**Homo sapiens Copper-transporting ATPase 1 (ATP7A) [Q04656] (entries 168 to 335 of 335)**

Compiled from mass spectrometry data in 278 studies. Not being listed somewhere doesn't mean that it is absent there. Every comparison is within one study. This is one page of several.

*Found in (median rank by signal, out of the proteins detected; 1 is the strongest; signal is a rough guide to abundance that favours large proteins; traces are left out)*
SW1990 cells [#4800 of 7000 (1 study)]
LM2 cells [#4900 of 7400 (1 study)]
cerebral organoids [#5100 of 7800 (1 study)]
lung [#5700 of 9800 (2 studies, 5400 to 6000)]
prostate cancer cells [#5700 of 9600 (1 study)]
TT cells [#5300 of 8100 (1 study)]
LP-1 cells [#5300 of 8100 (1 study)]
embryoid bodies [#5600 of 8900 (1 study)]
cholangiocytes [#5100 of 7500 (1 study)]
A375 cells [#5500 of 8600 (2 studies, 4900 to 6200)]
iPSC-derived neural cells [#5500 of 8300 (1 study)]
293T cells [#5300 of 7600 (1 study)]
T-REx-293 cells [#5700 of 8900 (1 study)]
293T cells (Homo sapiens with Severe acute respiratory syndrome coronavirus 2) [#5300 of 7600 (1 study)]
foreskin fibroblasts [#5700 of 8800 (1 study)]
COR-L24 cells [#5800 of 8500 (1 study)]
iPSC-derived cardiomyocytes [#5800 of 8500 (2 studies, 3900 to 7600)]
LPS141 cells [#5700 of 8200 (1 study)]
HT-1080 cells [#5700 of 8200 (1 study)]
ovarian tumor [#6000 of 8900 (1 study)]
embryonic stem cells [#6000 of 8900 (1 study)]
colorectal tumor [#6900 of 10000 (1 study)]

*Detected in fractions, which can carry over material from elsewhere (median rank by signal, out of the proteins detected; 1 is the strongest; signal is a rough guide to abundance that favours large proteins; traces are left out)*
plasma cells, cell surface [#320 of 3500 (1 study)]
red blood cells, membranes [#200 of 1100 (1 study)]
TOM-1 cells, cell surface [#310 of 2300 (1 study)]
SEM cells, cell surface [#320 of 2400 (1 study)]
REH cells, cell surface [#330 of 2300 (1 study)]
myeloma cell lines, cell surface [#200 of 850 (1 study)]
B-ALL cell lines, cell surface [#200 of 750 (1 study)]
ARH-77 cells, cell surface [#440 of 2500 (1 study)]
A549 cells, late endosomes (Homo sapiens with Influenza A virus) [#830 of 7200 (1 study)]
pancreatic stellate cells, cell surface [#410 of 1800 (1 study)]
HEK293T cells, extracellular vesicles [#590 of 3400 (2 studies, 560 to 620)]
RPMI 8226 cells, cell surface [#560 of 2900 (2 studies, 450 to 670)]
SH-SY5Y cells, plasma membrane [#780 of 4600 (1 study)]
KOPN-8 cells, cell surface [#540 of 2100 (1 study)]
RS4;11 cells, cell surface [#620 of 2600 (1 study)]
A549 cells, early endosomes (Homo sapiens with Influenza A virus) [#1100 of 7400 (1 study)]
SH-SY5Y cells, mitochondria [#680 of 3000 (1 study)]
AMO-1 cells, cell surface [#730 of 3000 (2 studies, 710 to 750)]
SH-SY5Y cells, cell surface [#640 of 2300 (1 study)]
EBV B lymphoblastoid cells, cell surface [#730 of 2700 (1 study)]
SUP-B15 cells, cell surface [#680 of 2300 (1 study)]
T128 cells, cell surface [#740 of 2800 (1 study)]
NB-EBC1 cells, plasma membrane [#1100 of 5000 (1 study)]
metastatic melanoma tissue, extracellular vesicles [#1200 of 6000 (1 study)]
K562 cells, lysosomes [#960 of 3700 (1 study)]
K562 cells, lysosomal insoluble fraction [#1100 of 3600 (1 study)]
HEK293T cells, REEP5-positive ER membrane vesicles [#1100 of 3700 (1 study)]
NLF cells, plasma membrane [#1200 of 4300 (1 study)]
neuroblastoma xenograft, plasma membrane [#1300 of 4400 (1 study)]
Jurkat cells, extracellular vesicles [#1300 of 4600 (1 study)]
IMR-5 cells, plasma membrane [#1300 of 4500 (1 study)]
LAPC-4 cells, extracellular vesicles [#1600 of 5600 (1 study)]

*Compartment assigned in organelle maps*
endoplasmic reticulum, including peroxisome [HCC827 cells, NCI-H322 cells]

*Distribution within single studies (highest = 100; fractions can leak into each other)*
bone cancer cell lines 100, biliary tract cancer cell lines 99, autonomic ganglia cancer cell lines 92, central nervous system cancer cell lines 86, down to pleura cancer cell lines 38
HCC70 cells 100, HCC1954 cells 55, BT-549 cells 49, HCC1187 cells 49, down to LCC2 cells 33
HCC1419 cells 100, HCC38 cells 66, HCC1143 cells 63, MCF7 cells 61, down to CAL-51 cells 37
TOM-1 cells cell surface 100, SEM cells cell surface 92, REH cells cell surface 92, KOPN-8 cells cell surface 39, down to BV-173 cells cell surface 14
SK-MEL-3 cells 100, G-361 cells 92, RPMI-7951 cells 59, SK-MEL-1 cells 57, down to SH-4 cells 46
KARPAS-45 cells 100, Kasumi-10 cells 96, BE-13 cells 79, CCRF-SB cells 77, down to MHH-CALL-2 cells 43
K562 cells 100, MOLM-16 cells 45, NOMO-1 cells 17
fractions of HEK293T cells: REEP5-positive ER membrane vesicles 100, microsomes 53, whole 18
fractions of HEK293T cells: SEC61b-positive ER membrane vesicles 100, microsomes 70, whole 33

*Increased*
gefitinib (48 h) vs untreated, both with control siRNA, in human A431 epidermoid carcinoma cells: 1.4x (n=3)
EBV infection (14 days) vs uninfected, in primary B cells isolated from human peripheral blood and cultured: 1.4x (n=3)
EBV infection (28 days) vs uninfected, in primary B cells isolated from human peripheral blood and cultured: 1.6x (n=3)
7 days storage vs immediate processing, citrate tube, in large extracellular vesicles isolated from blood plasma of healthy adults: 350x (n=3)
bone marrow (immature) reticulocytes vs circulating reticulocytes, in human bone marrow reticulocytes vs human circulating reticulocytes isolated from peripheral blood: 3.3x (n=4)
Torin plus ATR inhibitor vs Torin alone, in cultured human cells (FamC set): 1.4x (n=4)
Torin plus ATR inhibitor vs Torin alone, in cultured human cells (FamB set): 1.5x (n=4)
FBL knockdown vs scrambled control, 48 h, in cultured human cells: 1.4x (n=3)
FBL knockdown vs scrambled control, 96 h, in cultured human cells: 1.6x (n=3)
STM METTL3 inhibitor vs DMSO, in cultured human cells: 1.5x (n=4)
embryoid bodies vs iPSCs, in embryoid bodies differentiated from human hi12 iPSCs vs human hi12 induced pluripotent stem cells: 1.3x (n=3)
embryoid body differentiation vs undifferentiated stem cells, in embryoid bodies differentiated from human H9 embryonic stem cells vs human H9 embryonic stem cells: 1.6x (n=3)
embryoid body differentiation vs undifferentiated stem cells, in embryoid bodies differentiated from human HS980 embryonic stem cells vs human HS980 embryonic stem cells: 1.3x (n=3)
5 µM FRB44 vs untreated, in patient-derived GNS166 glioma stem cells cultured as adherent neural stem cell cultures: 1.6x (n=4)
5 µM FRB56 vs untreated, in patient-derived GNS166 glioma stem cells cultured as adherent neural stem cell cultures: 1.9x (n=4)
TSPAN2 overexpression vs CD63 overexpression, in extracellular vesicles from human HEK-293T cells: 1.7x (n=3)
14 days on 2D polystyrene vs day 0, in CD34-positive hematopoietic stem cells from mobilized peripheral blood of healthy donors, expanded in vitro: 2x (n=4)
14 days on 3D PDMS scaffolds vs day 0, in CD34-positive hematopoietic stem cells from mobilized peripheral blood of healthy donors, expanded in vitro: 2.2x (n=4)
PRMT6 knockout vs none, both in JMJD5 knockout cells, in human HepG2 cells: 1.5x (n=3)
elesclomol with CuCl2 vs vehicle (DMSO), in human HT-1080 fibrosarcoma cells: 1.4x (n=3)
Inflachromene (5 days) vs untreated, in proliferative early-passage human IMR90 lung fibroblasts: 1.7x (n=3)
serum starvation (0.01% FBS, 1 day) vs complete medium, in proliferative early-passage human IMR90 lung fibroblasts: 1.5x (n=3)
day 1 vs day 0 of neuronal differentiation, in H9 human embryonic stem cells differentiating into induced neurons by NGN2 induction: 1.5x (n=2)
day 2 vs day 0 of neuronal differentiation, in H9 human embryonic stem cells differentiating into induced neurons by NGN2 induction: 1.9x (n=2)
day 4 vs day 0 of neuronal differentiation, in H9 human embryonic stem cells differentiating into induced neurons by NGN2 induction: 2.4x (n=2)
day 6 vs day 0 of neuronal differentiation, in H9 human embryonic stem cells differentiating into induced neurons by NGN2 induction: 2.6x (n=2); this study has 3 more such comparisons
iPSC-derived endothelial cells (day 21) vs undifferentiated iPSCs, in human iPSC-derived endothelial cells vs human induced pluripotent stem cells: 3.4x (n=3)
day 17 of differentiation vs day 0, in human induced pluripotent stem cells differentiated into keratinocytes in culture: quantified only in Day 17 (n=5)
pitavastatin (24 h) vs DMSO, in BRAF-inhibitor resistant cells, in human K029A melanoma cells: 1.3x (n=3)
PMA vs untreated, in SNORD127-inactivated cells, in human K562 cells with SNORD127 gene inactivated: 1.6x (n=3)
ATP6V1E1 knockdown vs non-targeting control, in lysosomes isolated by Lyso-IP from human K562 CRISPRi cells (total lysosomal extract): 1.6x (n=3)
LIN28A overexpression vs empty vector, in human K562 cells stably transduced with a lentiviral vector: 1.3x (n=3)
differentiation day 4 (96 h) vs proliferating myoblasts (day -1), in immortalized human KM155C25 skeletal muscle satellite cells: 1.4x (n=3)
TGF-β1 (10 days) vs untreated, in human MCF10A cells: 1.4x (n=2)
long-term estrogen-deprived (LTED) vs parental, both serum-starved and unstimulated, in human MCF7 breast cancer cells: 1.6x (n=3)
RMC-7977 (168 h) vs DMSO, in human PANC-1 pancreatic cancer cells: 1.6x (n=3)
500 nM brequinar (7 days) vs DMSO, in human PaTu-8902 pancreatic cancer cells: 1.4x (n=3)
5 uM brequinar (7 days) vs DMSO, in human PaTu-8902 pancreatic cancer cells: 1.8x (n=3)
compound T (48 h) vs DMSO, in human PC3 cells: 1.5x (n=3)
differentiated vs undifferentiated, wild type, in human SH-SY5Y neuroblastoma cells: 2x (n=3)
retinoic acid in 10% FBS for 6 days vs undifferentiated, in human SH-SY5Y neuroblastoma cells: 5.9x (n=3)
retinoic acid then retinoic acid plus TPA in 10% FBS for 6 days vs undifferentiated, in human SH-SY5Y neuroblastoma cells: 3.9x (n=3)
retinoic acid in 3% FBS for 6 days vs undifferentiated, in human SH-SY5Y neuroblastoma cells: 3.9x (n=3)
retinoic acid then retinoic acid plus TPA in 3% FBS for 6 days vs undifferentiated, in human SH-SY5Y neuroblastoma cells: 2.7x (n=3)
differentiation for 10 days vs undifferentiated, wild type, in human SH-SY5Y neuroblastoma cells: 3.4x (n=3)
8 days vs 0 min of differentiation, in human pluripotent stem cells differentiating into cerebral organoids: 1.4x (n=4)
MZ1-resistant vs parental, in human SUM159 breast cancer cells: 2.3x (n=4)
hypoxia vs normoxia, both at pH 7.4, in human SW1222 colorectal cancer cells: 1.7x (n=3)
hypoxia vs normoxia, both at pH 6.4, in human SW1222 colorectal cancer cells: 1.5x (n=3)
2% DMSO vs N2B27 medium without DMSO, in human naive pluripotent stem cells differentiated in 2D culture toward trophectoderm: 1.5x

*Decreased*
25 µM mitragynine (24 h) vs DMSO vehicle, in human HT-29 colorectal adenocarcinoma cells: quantified only in vehicle control (n=5)
iPSC 201B7 vs parental dermal fibroblasts, in human induced pluripotent stem cells 201B7 vs human dermal fibroblasts HDF1388 in culture: 1.9x (n=3)
chronic BRAF-inhibitor resistant vs parental, both DMSO-treated, in human K029A melanoma cells: 4.2x (n=3)
imatinib-resistant ImR vs parental K562, both drug-free, in human K562 chronic myeloid leukemia cells and their imatinib-resistant derivative ImR: 1.4x (n=4)
hepatocellular carcinoma vs intrahepatic cholangiocarcinoma on normal liver, in fresh-frozen tumour tissue from patients with liver or bile duct cancers: 16x (n=6)
CL1-5 cell line vs CL1-0 cell line, in membrane proteins from human lung adenocarcinoma cell lines: 1.9x (n=3)
dexamethasone plus spironolactone 10 µM vs solvent control, in human MM1.S multiple myeloma cells: 1.6x (n=4)
signet ring carcinoma cells vs non-cancerous epithelial cells, in laser-microdissected cells from formalin-fixed prostate tissue of a patient with signet ring cell carcinoma: 1.9x (n=3)
48 h after enzymatic dissociation vs undissociated monolayer, in human induced pluripotent stem cell-derived retinal pigment epithelium monolayers: 1.3x (n=3)
heterozygous USP7 knockout vs wild type, undifferentiated, in human SH-SY5Y neuroblastoma cells: 3.1x (n=3)
FT671 vs DMSO, undifferentiated, in human SH-SY5Y neuroblastoma cells: 1.6x (n=3)

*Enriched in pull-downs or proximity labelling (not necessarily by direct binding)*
CAR-BirA BioID vs control construct, in streptavidin pull-downs from human 16HBE bronchial epithelial cells: quantified only in CAR-BirA (n=4)
HA-SARS-CoV ORF3a pull-down vs control pull-down, in anti-HA pull-downs from human A549 cells expressing HA-tagged viral proteins: quantified only in SARS ORF3a (n=4)
CD9-TurboID vs cytosolic TurboID, 60 min biotin, in streptavidin pull-downs of biotinylated proteins from CD9-knockout human A549 lung epithelial cells: 2.5x (n=3)
CD9-TurboID vs cytosolic TurboID, 240 min biotin, in streptavidin pull-downs of biotinylated proteins from CD9-knockout human A549 lung epithelial cells: quantified only in CD9 uninfected 240 min (n=3)
FLAG-ACAD11 pull-down vs empty vector control pull-down, in anti-FLAG pull-downs from human HEK293 cells: 6.1x (n=5)
Kir2.1 Δ314-315 mutant BioID vs transmembrane control BioID, in BirA*-FLAG bait BioID streptavidin pull-downs from human Flp-In T-REx 293 cells: quantified only in Kir2.1 mutant (n=3)
EPHB6-BirA*-FLAG pull-down vs YFP-BirA*-FLAG control, in streptavidin pull-downs from human Flp-In T-REx HEK293 cells expressing BirA* fusion proteins, treated with tetracycline and biotin: quantified only in EPHB6 bait (n=3)
TurboID-CFTR WT pull-down vs non-transfected cells, in streptavidin pull-downs of biotinylated proteins from human HEK293 cells: quantified only in TurboID-CFTR WT (n=4)
DOR-APEX2 pull-down vs cytoplasmic GFP-APEX2 pull-down, both with non-targeting siRNA, in streptavidin pull-downs of APEX2-biotinylated proteins from human HEK293 Flp-In cells: 2.2x (n=3)
LYN-miniTurbo pull-down vs GFP-miniTurbo, both DMSO, in streptavidin pull-downs of miniTurbo proximity labelling in human Flp-In T-REx 293 cells: 11x (n=3)
biotinylated glycoproteins vs non-biotinylated background, parental cells, in cell surface of human 293T cells: 96x (n=4)
biotinylated glycoproteins vs non-biotinylated background, TECPR2 mutant cells, in cell surface of human 293T cells: 91x (n=4)
TTP zinc-finger mutant-APEX2 pull-down vs GFP-APEX2 control, in streptavidin pull-downs of APEX2-labelled proteins from doxycycline-induced human HEK293T cells expressing APEX2 fusion constructs: 2.5x (n=3)
PLD3-FLAG pull-down vs untagged PLD3 control, in anti-FLAG pull-downs from human HEK293T cells co-expressing PLD3 and FICD: quantified only in PLD3-FLAG bait (n=3)
EPHA2-BirA*-FLAG BioID vs YFP-BirA*-FLAG control, in streptavidin pull-downs from human HEK293 T-REx cells expressing BirA*-FLAG fusions, induced with tetracycline and treated with biotin: quantified only in EPHA2 BioID (n=3)
APH1A-miniTurbo pull-down vs GFP-miniTurbo, both DMSO, in streptavidin pull-downs of miniTurbo proximity labelling in human KBM7 cells: 3.8x (n=3)
IFNAR1-TurboID vs Lyn11-GFP-TurboID, no IFN-α2, in streptavidin pull-downs of biotinylated proteins from human MRC-5/hTERT lung fibroblasts expressing TurboID fusions: 8.5x (n=2)
IFNAR1-TurboID vs Lyn11-GFP-TurboID, both with IFN-α2 for 20 min, in streptavidin pull-downs of biotinylated proteins from human MRC-5/hTERT lung fibroblasts expressing TurboID fusions: 11x (n=3)
IFNAR1-TurboID vs Lyn11-GFP-TurboID, both with IFN-α2 for 60 min, in streptavidin pull-downs of biotinylated proteins from human MRC-5/hTERT lung fibroblasts expressing TurboID fusions: 7.6x (n=3)
endocytosed biotinylated capture vs control capture, hypoxia, in streptavidin pull-downs from human U87MG glioma cells: quantified only in Endocytosed hypoxia (n=3)

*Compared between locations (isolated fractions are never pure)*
membrane/organelle fraction vs cytosol, resting cells, in Homo sapiens CD4+ T cells: 3.1x higher (n=3)
microsomes vs cell lysate, in human HEK293T cells expressing cleavable epitope-tagged REEP5: 2.7x higher (n=3)
microsomes vs cell lysate, in human HEK293T cells expressing cleavable epitope-tagged SEC61b: 1.9x higher (n=3)
hepatic stellate cells vs hepatocytes, in Homo sapiens: 4.4x higher (n=3)
30,000 g pellet vs 10,000 g pellet, in extracellular vesicles from conditioned medium of human Jurkat cells: 1.6x higher (n=3)
100,000 g pellet vs 10,000 g pellet, in extracellular vesicles from conditioned medium of human Jurkat cells: 2.1x higher (n=3)
extracellular vesicles vs whole cell lysate, in Homo sapiens trophectoderm stem cells: quantified only in EVs (n=6)

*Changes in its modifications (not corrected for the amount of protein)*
S1432 phosphorylation (Q04656): CT45 siRNA vs control siRNA, untreated, in human 59M ovarian cancer cells: 2.9x higher (n=4)
S1432 and/or S1435 phosphorylation (Q04656): orthochromatic stage vs polychromatophilic stage, in FACS-sorted erythroid cells from in vitro differentiation of human CD34+ hematopoietic stem and progenitor cells: 2x higher (n=4)
S1435 phosphorylation (Q04656): CT45 siRNA vs control siRNA, untreated, in human 59M ovarian cancer cells: 2.5x higher (n=4)
S1435 phosphorylation (Q04656): cisplatin for 24 h vs untreated, V5-CT45 cells, in human OVCAR5 ovarian cancer cells: 4.1x higher (n=4)
S1435 phosphorylation (Q04656): vvDD-IL2 vaccinia virus infection vs mock, in human PANC-1 pancreatic carcinoma cells: 1.4x lower (n=4)
S1463 phosphorylation (Q04656): CRP-XL (10 µg/ml, 5 min) vs resting, in washed blood platelets from healthy adult volunteers: 2.7x lower (n=5)
S1463 phosphorylation (Q04656): orthochromatic stage vs polychromatophilic stage, in FACS-sorted erythroid cells from in vitro differentiation of human CD34+ hematopoietic stem and progenitor cells: 2.9x higher (n=4)
S1466 phosphorylation (Q04656): 10% serum (10 min) vs untreated, in human ML-1 cells: 3x higher (n=4)
S270 phosphorylation (Q04656): 30 min anti-IgM stimulation vs unstimulated, both with DMSO solvent, in human BL-2 Burkitt lymphoma cells: 1.8x higher (n=2)
S270 phosphorylation (Q04656): MRTX1257 (24 h) vs DMSO, in human NCI-H358 lung cancer cells: 1.6x lower (n=4)
S270 phosphorylation (Q04656): MRTX1257 (24 h) vs DMSO, in human SW837 colorectal cancer cells: 1.3x lower (n=4)
S330 phosphorylation (Q04656): 10% serum (10 min) vs untreated, in human HaCaT cells: 42x lower (n=4)
S353 phosphorylation (Q04656): vvDD-IL2 vaccinia virus infection vs mock, in human PANC-1 pancreatic carcinoma cells: 2.1x higher (n=4)
S357 phosphorylation (Q04656): cisplatin for 24 h vs untreated, V5-CT45 cells, in human OVCAR5 ovarian cancer cells: 3x lower (n=4)
T476 phosphorylation (Q04656): vvDD-IL2 vaccinia virus infection vs mock, in human PANC-1 pancreatic carcinoma cells: 1.7x lower (n=4)
Y273 phosphorylation (Q04656): 10% serum (10 min) vs untreated, in human cardiac myocytes (HCM) in culture: 1.7x lower (n=4)